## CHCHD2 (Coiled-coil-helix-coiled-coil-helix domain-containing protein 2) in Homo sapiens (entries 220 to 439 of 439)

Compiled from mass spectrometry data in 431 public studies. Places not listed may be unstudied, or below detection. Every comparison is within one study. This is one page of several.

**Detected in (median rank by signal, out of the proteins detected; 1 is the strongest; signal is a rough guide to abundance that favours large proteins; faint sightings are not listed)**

• MOLT-4 cells | no. 2500 of 5000 (1 study)
• exocrine pancreas parenchyma | no. 2700 of 5900 (1 study)
• small airway | no. 1800 of 2600 (1 study)
• interventricular septum | no. 2700 of 5400 (1 study)
• umbilical vein endothelial cells | no. 2800 of 5900 (2 studies)
• OV231 cells | no. 3100 of 7200 (1 study)
• lung tumor | no. 3000 of 6800 (2 studies, 2400 to 3600)
• Ewing sarcoma xenograft tumors (Homo sapiens with Mus musculus) | no. 2800 of 5600 (1 study)
• neuroepithelial stem cells | no. 2100 of 3200 (1 study)
• HCCLM3 cells | no. 2800 of 5800 (1 study)
• LS180 cells | no. 3900 of 11000 (1 study)
• skin | no. 2300 of 3700 (1 study)
• parietal cortex | no. 2300 of 3700 (1 study)
• CD8+ T cells | no. 2000 of 2900 (1 study)
• hippocampus | no. 2500 of 4200 (1 study)
• brain microvascular endothelial cells | no. 2700 of 4900 (3 studies, 1700 to 2900)
• esophagus | no. 2400 of 3800 (2 studies, 980 to 3800)
• adipocytes | no. 2100 of 3000 (1 study)
• LX-2 cells | no. 3300 of 7300 (2 studies, 2000 to 4600)
• myocardium | no. 3100 of 6000 (1 study)
• pluripotent stem cells | no. 3000 of 5600 (1 study)
• Calu-3 cells (Homo sapiens with Severe acute respiratory syndrome coronavirus 2) | no. 3500 of 7500 (2 studies, 2100 to 4800)
• BeWo b30 cells | no. 2500 of 4000 (1 study)
• differentiated neural progenitor cells | no. 3100 of 5900 (1 study)
• A549 cells (Homo sapiens with Human adenovirus C serotype 5) | no. 3000 of 5600 (1 study)
• SNU-423 cells | no. 3300 of 6600 (1 study)
• cervical squamous cell carcinoma cells | no. 3300 of 6300 (1 study)
• blood platelets | no. 2700 of 4100 (1 study)
• temporal lobe | no. 2500 of 3800 (1 study)
• A549 cells (Homo sapiens with Simian adenovirus Y25 with Severe acute respiratory syndrome coronavirus 2) | no. 3400 of 6400 (1 study)
• pericytes (Homo sapiens with Severe acute respiratory syndrome coronavirus 2) | no. 3400 of 6500 (1 study)
• HT-1080 cells | no. 3900 of 8500 (2 studies, 3500 to 4300)
• pancreatic stroma | no. 3100 of 5300 (1 study)
• lung microvascular endothelial cells | no. 2900 of 4600 (1 study)
• NALM-6 cells | no. 3900 of 8100 (1 study)
• MCF7 and T47D cells | no. 3700 of 7400 (1 study)
• fibroblasts | no. 3500 of 6800 (1 study)
• pleura | no. 3200 of 5500 (1 study)
• 1BR3-hTERT cells | no. 3800 of 7400 (1 study)
• OECM-1 cells | no. 3600 of 6700 (1 study)
• aortic smooth muscle cells | no. 3200 of 5300 (1 study)
• pericytes (Homo sapiens with Human immunodeficiency virus 1 with Severe acute respiratory syndrome coronavirus 2) | no. 3600 of 6500 (1 study)
• thoracic aorta | no. 3700 of 6800 (1 study)
• gingival fibroblasts (Homo sapiens with Human alphaherpesvirus 1) | no. 3300 of 5200 (1 study)
• iPS cells | no. 3000 of 4300 (1 study)
• Capan-2 cells | no. 3200 of 4900 (1 study)
• SK-OV-3 cells | no. 3200 of 4900 (1 study)
• A673 cells | no. 3700 of 6300 (1 study)
• ARPE-19 cells | no. 3800 of 6600 (2 studies, 2700 to 4800)
• HPNE cells | no. 3300 of 4900 (1 study)
• iPSC-derived microglia | no. 3700 of 6500 (1 study)
• cortical organoids | no. 3300 of 4900 (1 study)
• luminal progenitor cells | no. 3600 of 5800 (1 study)
• T-REx-293 cells | no. 4400 of 8900 (1 study)
• HFFF-TERT fibroblasts (Homo sapiens with Human betaherpesvirus 5) | no. 3900 of 7000 (2 studies, 2900 to 4900)
• bladder cancer cell lines | no. 3300 of 4900 (1 study)
• prostate cancer cells | no. 4400 of 8400 (2 studies, 2300 to 6400)
• proximal tubular epithelial cells | no. 3900 of 6400 (1 study)
• iPSC-derived neuronal cells | no. 4300 of 7600 (1 study)
• iPSC-derived endothelial cells | no. 4000 of 6700 (1 study)
• LM2 cells | no. 4200 of 7400 (1 study)
• induced neurons | no. 4500 of 8100 (2 studies, 4400 to 4600)
• OV81.2 cells | no. 4200 of 7200 (1 study)
• hippocampal graft (Homo sapiens with Mus musculus) | no. 4400 of 7600 (1 study)
• mammary xenograft tumor (Homo sapiens with Mus musculus) | no. 4600 of 8100 (1 study)
• ovarian clear cell carcinoma cells | no. 4000 of 6100 (1 study)
• EGI-1 cells | no. 3900 of 5800 (1 study)
• fibroblasts (Homo sapiens with human cytomegalovirus) | no. 4200 of 6600 (1 study)
• tumor | no. 4100 of 6200 (1 study)
• SK-MEL-28 cells | no. 5400 of 11000 (1 study)
• breast | no. 4600 of 7300 (1 study)
• white matter | no. 4500 of 6900 (1 study)
• osteoblasts | no. 4600 of 7100 (1 study)
• medulloblastoma tumor | no. 5000 of 8300 (1 study)
• cholangiocytes | no. 4900 of 7500 (1 study)
• iPSC-derived neural cells | no. 5400 of 8300 (1 study)
• 1321N1 cells | no. 6200 of 11000 (1 study)
• kidney tubular epithelial cells | no. 5800 of 9200 (1 study)
• MEL202 R625G-DEG cells | no. 5400 of 7900 (1 study)

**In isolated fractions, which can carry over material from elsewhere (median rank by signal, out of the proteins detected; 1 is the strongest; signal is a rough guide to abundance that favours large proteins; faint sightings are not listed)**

• HEK293T cells, mitochondria | no. 170 of 2800 (2 studies, 83 to 260)
• SH-SY5Y cells, mitochondria | no. 190 of 3000 (1 study)
• K562 cells, mitochondria | no. 200 of 3100 (1 study)
• caudate nucleus, extracellular vesicles | no. 170 of 840 (1 study)
• HD-MB03 cells, nucleus | no. 280 of 2200 (1 study)
• prefrontal cortex, extracellular vesicles | no. 230 of 820 (1 study)
• hippocampus, extracellular vesicles | no. 240 of 870 (1 study)
• HEK293F cells, cytoplasm | no. 760 of 5700 (1 study)
• U2OS cells, mitochondria | no. 480 of 2100 (1 study)
• engineered vascular tissue, soluble extract | no. 1100 of 8100 (1 study)
• HCT116 cells, cytoplasm | no. 680 of 3200 (1 study)
• HCT116 cells, mitochondria | no. 530 of 1900 (2 studies, 260 to 810)
• glioblastoma cells, mitochondria-associated membranes | no. 1500 of 7500 (1 study)
• BLaER1 cells, chromatin | no. 1200 of 4800 (1 study)
• HEK293F cells, nucleus | no. 1300 of 5100 (1 study)

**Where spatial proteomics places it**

• mitochondrion | NCI-H2009 cells, Flp-In 293 cells, MRC-5 cells, U2OS cells, HEK293 cells, THP-1 cells, A549 cells

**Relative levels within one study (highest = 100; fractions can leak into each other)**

• BT-20 cells 100, HCC1143 cells 31, HCC1419 cells 30, MDA-MB-157 cells 23, down to MCF7 cells 13
• MDA-MB-468 cells 100, HCC1937 cells 48, HCC1599 cells 35, MDA-MB-453 cells 35, down to HCC2157 cells 16
• HUVEC 100, iPSC-derived endothelial cells 12, induced pluripotent stem cells 7
• CAL-33 cells 100, Jurkat cells 91, HEK293T cells 77, SK-N-AS cells 41
• HuH-6 cells 100, Hep3B cells 96, PLC/PRF/5 cells 88, HuH-1 cells 69, down to SNU-387 cells 13
• Huh-6 cells 100, Hep3B cells 96, PLC/PRF/5 cells 89, HuH-1 cells 70, down to SNU-387 cells 13
• ES-2 cells 100, A2780 cells 77, JHOC-5 cells 66, IGROV1 cells 63, down to SK-OV-3 cells 15
• K562 cells 100, NOMO-1 cells 36, MOLM-16 cells 28

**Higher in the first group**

• differentiated polarized monolayers of human ARPE-19 cells; LPS (24 h) vs untreated: 1.9× (n=3)
• human neocortex-derived neuroepithelial stem cell cultures; 120 days of differentiation vs undifferentiated stem cells: 2.5× (n=2)
• adipocytes differentiated in culture from stromal vascular fraction cells of human subcutaneous adipose tissue; rosiglitazone vs solvent control: 1.9× (n=7)
• human DU145 prostate cancer cells; GC7 vs untreated: 2.5× (n=3)
• patient-derived GNS166 glioma stem cells cultured as adherent neural stem cell cultures; 5 µM FRB44 vs untreated: 1.6× (n=4)
• patient-derived GNS166 glioma stem cells cultured as adherent neural stem cell cultures; 5 µM FRB56 vs untreated: 1.6× (n=4)
• mitochondria isolated from human HEK293 cells; GTPBP8 knockout vs wild type: 2.1× (n=3)
• human HEK293T cells; chronic heat stress 39 °C for 4 days vs 37 °C, wild type: 1.7× (n=3)
• human HEK293T cells; chronic heat stress 39 °C for 1 day vs 37 °C, Hsp90α knockout: 1.5× (n=3)
• human HEK293T cells; FOXRED1 knockout vs wild type: 1.6× (n=3)
• human HEK293T cells; NDUFA8 knockout vs wild type: 1.7× (n=3)
• human HEK293T cells; NDUFAF1 knockout vs wild type: 1.6× (n=3)
• human HEK293T cells; NDUFAF4 knockout vs wild type: 1.9× (n=3); this study has 4 more such comparisons
• human HEK293T cells; abasic-modified miR-34a vs negative control siRNA: 1.6× (n=5)
• human HT-1080 fibrosarcoma cells; elesclomol with CuCl2 vs vehicle (DMSO): 1.4× (n=3)
• H9 human embryonic stem cells differentiating into induced neurons by NGN2 induction; day 8 vs day 0 of neuronal differentiation: 1.4× (n=2)
• H9 human embryonic stem cells differentiating into induced neurons by NGN2 induction; day 10 vs day 0 of neuronal differentiation: 1.9× (n=2)
• H9 human embryonic stem cells differentiating into induced neurons by NGN2 induction; day 12 vs day 0 of neuronal differentiation: 1.7× (n=2)
• human Ff-I01 iPSCs differentiated into hepatocyte-like cells in 2D culture; day 17 of differentiation vs day 0 iPSCs: 1.5× (n=2)
• human LNCaP cells; compound T (48 h) vs DMSO: 1.9× (n=3)
• human LNCaP prostate cancer cells; GC7 vs untreated: 1.9× (n=3)
• IL-2 expanded human MAIT cells isolated from blood and cultured; stimulation (anti-CD3/CD28, IL-12, IL-18, 18 h) vs IL-2 only: 1.8× (n=4)
• human MD55A3 melanoma cells; IFNγ (250 U/ml, 48 h) vs untreated: 4.8× (n=2)
• human MDA-MB-231 triple-negative breast cancer cells; TR-57 (150 nM, 48 h) vs DMSO vehicle: 2.4× (n=11)
• human MDA-MB-231 triple-negative breast cancer cells; radioresistant vs parental (radiosensitive): 1.8× (n=3)
• WHO grade I meningioma tumour tissue from patients; formalin-fixed paraffin-embedded vs fresh frozen preservation: 3.5× (n=8)
• human OVCAR-8 ovarian cancer cells; ATG9A knockout vs sgGAL4 control: 1.7× (n=3)
• human PaTu-8988T pancreatic cancer cells; 5 uM brequinar (24 h) vs DMSO: 1.4× (n=3)
• human PC3 cells; compound T (48 h) vs DMSO: 2.3× (n=3)
• human SKBR3 cells; 10-fold excess cysteine vs complete medium (24 h): 4× (n=3)
• human U2OS cells; EL133 vs Bardoxolone: 1.9× (n=4)

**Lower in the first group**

• human A375 melanoma cells; vemurafenib (24 h) vs untreated: 1.8× (n=3)
• BRAF-inhibitor-resistant human A375R melanoma cells selected with PLX4032; CR-1-31-B (10 nM, 36 h) vs DMSO: 2.3× (n=4)
• human A549 lung carcinoma cells (lysate); actinomycin D + nutlin-3a vs untreated: 4.6× (n=3)
• human A549 cells; PR8 virus with NS1 F103/M106 infection vs mock: 2× (n=6)
• human A549 lung epithelial cells; A. baumannii outer membrane vesicles (100 μg/ml, 3 h) vs PBS: 2.8× (n=5)
• human A549 cells; influenza A virus infection (18 h) vs mock: 2.1× (n=3)
• purified blood neutrophil granulocytes from humans; chronic granulomatous disease vs healthy: 1.5× (n=5)
• brain organoids derived from human induced pluripotent stem cells; prototypic OROV BeAn infection vs mock: 12× (n=3)
• brain organoids derived from human induced pluripotent stem cells; novel reassortant OROV infection vs mock: 14× (n=3)
• human Calu-3 cells; SARS-CoV-2 infection (24 h) vs mock: 2.6× (n=3)
• human Calu-3 lung adenocarcinoma cells; ancestral SARS-CoV-2 (3 days) vs UV-inactivated ancestral virus: 1.3× (n=3)
• human Calu-3 lung adenocarcinoma cells; ancestral SARS-CoV-2 (7 days) vs UV-inactivated ancestral virus: 1.4× (n=3)
• human Calu-3 lung adenocarcinoma cells; ancestral SARS-CoV-2 (7 days) vs not infected: 1.4× (n=3)
• human Calu-3 lung adenocarcinoma cells; alpha variant SARS-CoV-2 (7 days) vs not infected: 1.3× (n=3)
• human colon cancer epithelial cells in culture; PCM554 vs control: 2× (n=3)
• primary human coronary artery endothelial cells cultured for 7 days; 1% O2 vs 20% O2 for 7 days: 1.5× (n=5)
• cultured human cells; FBL knockdown vs scrambled control, 96 h: 1.5× (n=3)
• human HAP1 wild-type cells; IFNγ vs untreated: 1.8× (n=3)
• human HCC827 lung adenocarcinoma cells; gefitinib-resistant HCC827/GR vs parental HCC827: 3.9× (n=3)
• human HCT116 colorectal cancer cells; BRG1 knockout after 8 months vs early time point: 1.4× (n=2)
• human HCT116 cells with auxin-inducible degron-tagged UPF1; auxin-induced UPF1 depletion (12 h) vs DMSO: 1.5× (n=3)
• human HCT116 cells with auxin-inducible degron-tagged UPF1; auxin-induced UPF1 depletion (18 h) vs DMSO: 1.6× (n=5)
• human HCT116 cells with auxin-inducible degron-tagged UPF1; auxin-induced UPF1 depletion (24 h) vs DMSO: 1.9× (n=4)
• human HEK293 Flp-In T-REx cells expressing PSMA4-miniTurbo; MG132 (20 µM, 4 h) vs untreated: 1.8× (n=4)
• human HEK293T cells; MG132 vs DMSO in complete medium: 2.6× (n=4)
• human HEK293T cells; MG132 vs DMSO in cysteine-free medium: 4.8× (n=4)
• human HEK293T cells; MLN4924 vs DMSO in cysteine-free medium: 1.6× (n=4)
• human HEK293T cells; cysteine-free vs cysteine-containing medium, non-targeting siRNA: 2.7× (n=3)
• human HEK293T cells; cysteine-free vs cysteine-containing medium, LRRC58 siRNA: 3× (n=3)
• human HepG2 hepatoma cells; diclofenac plus interleukin-6 vs interleukin-6 alone: 2.4× (n=3)
• human HepG2 hepatoma cells; diclofenac vs DMSO vehicle: 2.8× (n=3)
• human HFFF-TERT fibroblasts; vaccinia virus 12 h vs 18 h mock: 1.9× (n=3)
• human HFFF-TERT fibroblasts; vaccinia virus 18 h vs 18 h mock: 2.4× (n=3)
• human HFFF-TERT fibroblasts; C6L-deleted vs wild-type vaccinia virus infection (12 h): 1.3× (n=3)
• human HMC3 microglial cells; Torin2 (24 h) vs DMSO: 1.9× (n=3)
• human Huh7 hepatoma cells; MERS-CoV infection (24 h) vs mock: 1.8× (n=3)
• human Huh7 hepatoma cells; SARS-CoV infection (24 h) vs mock: 1.4× (n=3)
• human Huh7 hepatoma cells; 10 mM FAC with copper vs untreated: 3.4× (n=4)
• human Huh7 hepatoma cells; 10 mM FAC with copper vs 10 mM FAC alone: 1.9× (n=4)
• human hiPSC-derived Ngn2-induced neurons vs human hiPSCs; Ngn2-induced neurons (18 days) vs hiPSCs: 6× (n=2)
• H9 human embryonic stem cells differentiating into induced neurons by NGN2 induction; day 2 vs day 0 of neuronal differentiation: 1.6× (n=2)
• human iPSC-derived macrophages (KOLF2 line) differentiated in culture; LPS (24 h) vs unstimulated: 2.5× (n=3)
• human Ff-I01 iPSCs differentiated into hepatocyte-like cells in 2D culture; day 9 of differentiation vs day 0 iPSCs: 2.2× (n=3)
• human Ff-I01 iPSCs differentiated into hepatocyte-like cells in 2D culture; day 11 of differentiation vs day 0 iPSCs: 1.4× (n=3)
• human Ff-I01 iPSCs differentiated into hepatocyte-like cells in 2D culture; day 13 of differentiation vs day 0 iPSCs: 1.4× (n=3)
• human K029A melanoma cells; chronic BRAF-inhibitor resistant vs parental, both DMSO-treated: 1.3× (n=3)
• iPSC-derived kidney organoids at day 25 of differentiation; hypoxia (1% O2, 48 h) then 5-day normoxic recovery vs normoxia at day 25: 1.7× (n=4)
• human LX2 hepatic stellate cells; A-83-01 vs no inhibitor, both with TGFb: 1.9× (n=3)
• human MCF7 breast cancer cells; long-term estrogen-deprived (LTED) vs parental, both serum-starved and unstimulated: 1.6× (n=3)
• human MCF7 breast cancer cells; long-term estrogen-deprived (LTED) cells in their own estrogen-free medium vs parental cells in normal medium: 1.7× (n=3)
• human MCF7 breast cancer cells; long-term estrogen deprivation vs parental regular medium: 2× (n=3)
• human MDA-MB-231 breast cancer cells; palbociclib (7 days) vs DMSO, in serum-containing medium: 1.4× (n=2)
• human MM1.S multiple myeloma cells; dexamethasone vs solvent control: 2.2× (n=4)
• human MM1.S multiple myeloma cells; dexamethasone plus spironolactone 10 µM vs solvent control: 4.4× (n=4)
• human MM1.S multiple myeloma cells; dexamethasone plus spironolactone 10 µM vs dexamethasone alone: 2× (n=4)
• human MOLM-13 acute myeloid leukemia cells; CP-456773 (125 µg/mL, 24 h) vs untreated: 1.7× (n=3)
• human MOLM-14 acute myeloid leukemia cells; 100 nM crenolanib vs DMSO control: 1.6× (n=3)
• human monocyte-derived macrophages; metformin vs no metformin, both with IFN-gamma: 3.3× (n=8)
• human NCI-H510 small cell lung cancer cells with doxycycline-inducible ONECUT2; ONECUT2 induction with doxycycline vs uninduced: 2.4× (n=4)
• human OV231 ovarian cancer cells; wheldone (1 µM, 24 h) vs DMSO: 2× (n=3)
• Triton X-100 soluble fraction of human pancreatic islets; CDDO vs DMSO vehicle: 2.6× (n=4)
• primary human hepatocytes in culture; diclofenac (6 h) vs untreated: 1.7× (n=3)
• primary human hepatocytes in culture; interleukin-6 plus diclofenac vs interleukin-6 alone (6 h): 1.7× (n=3)
• in vitro differentiated human SGBS adipocytes; 10 µM TCBPA vs DMSO (8 days): 1.6× (n=4)
• human SKBR3 cells; cysteine-free medium vs complete medium (24 h): 2× (n=4)
• human SW620 colorectal adenocarcinoma cells; Pladienolide B (1.5 nM, 48 h) vs untreated: 1.3× (n=3)
• PMA-differentiated human THP-1 macrophages vs human THP-1 cells; PMA-differentiated M0 macrophages vs undifferentiated THP-1 monocytes: 2.1× (n=3)
• human U1 promonocytic cells latently infected with HIV-1; DON vs untreated: 1.6× (n=3)
• human U1 promonocytic cells latently infected with HIV-1; DON plus prostratin vs untreated: 1.4× (n=3)
• human U2OS osteosarcoma cells; Nutlin-3a (24 h) vs DMSO, in parental cells: 2.1× (n=10)
• human U2OS osteosarcoma cells; Nutlin-3a (24 h) vs DMSO, in RFX7 knock-out cells: 1.7× (n=10)
• human U2OS cells; Bardoxolone vs DMSO: 1.9× (n=4)
• human U937 promonocytic cells; DON vs untreated: 2× (n=3)
• human U937 promonocytic cells; DON plus prostratin vs untreated: 1.7× (n=3)

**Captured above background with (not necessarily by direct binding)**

• anti-FLAG pull-downs from human 293 cells transfected with FLAG-AK2 vs anti-FLAG pull-downs from human 293 cells transfected with empty vector; FLAG-AK2 pull-down vs empty vector pull-down, both SDA crosslinked in cells: 5.5× (n=3)
• GlcNAz click-chemistry pull-downs from human HEK293T cells; GlcNAz labeling vs no GlcNAz: 4.4× (n=3)
• antibody-guided proximity-labeling pull-downs from human HEK293T cells; anti-SSBP1 antibody vs control IgG: quantified only in SSBP1 antibody (n=3)
• antibody-guided proximity-labeling pull-downs from human HEK293T cells; anti-TOMM20 antibody vs control IgG: 20× (n=3)
• anti-His pull-downs from human HEK293T Flp-In T-REx cells after DSP cross-linking and digitonin lysis; AFG3L2-His pull-down vs cells without His-tagged bait: 11× (n=4)
• anti-His pull-downs from human HEK293T Flp-In T-REx cells after DSP cross-linking and digitonin lysis; AFG3L2 E408Q-His pull-down vs cells without His-tagged bait: 7.9× (n=4)
• APEX2 proximity-labelling streptavidin pull-downs from human U2OS Flp-In T-REx cells expressing mitochondria-anchored FRB-FIS1; APEX2-ULK1-K46I vs APEX2 alone, both tethered to mitochondria: 2.9× (n=3)

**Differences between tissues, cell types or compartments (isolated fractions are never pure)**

• Homo sapiens CD4+ T cells; membrane/organelle fraction vs cytosol, resting cells: 4.7× higher (n=3)
• Homo sapiens HEK293F cells; nuclear fraction vs cytoplasmic fraction: 1.6× lower (n=4)
• Homo sapiens; HUVECs vs iPSCs: 14× higher (n=3)
• Homo sapiens; SCC-25 cells vs HSC-6 cells: 3× lower (n=3)
• human SW620 colorectal cancer cells; small membrane-bound remnants vs cell lysate: quantified only in SW620 lysate (n=3)